IMPA1, Inositol-1-monophosphatase in Equus caballus

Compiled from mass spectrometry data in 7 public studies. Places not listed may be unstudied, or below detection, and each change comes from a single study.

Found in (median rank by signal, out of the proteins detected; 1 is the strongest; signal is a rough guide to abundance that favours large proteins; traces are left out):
superficial digital flexor tendon — no. 250 of 4600 (1 study)
deep digital flexor tendon — no. 230 of 3900 (1 study)
common digital extensor tendon — no. 250 of 3800 (1 study)
articular cartilage — no. 440 of 3000 (1 study)
left atrium — no. 500 of 3100 (3 studies, 300 to 750)
right atrium — no. 610 of 3900 (2 studies, 510 to 710)
left ventricle — no. 650 of 3600 (2 studies, 490 to 820)
myofibroblasts — no. 640 of 3200 (1 study)
endometrium — no. 520 of 2000 (1 study)
right ventricle — no. 840 of 4600 (1 study)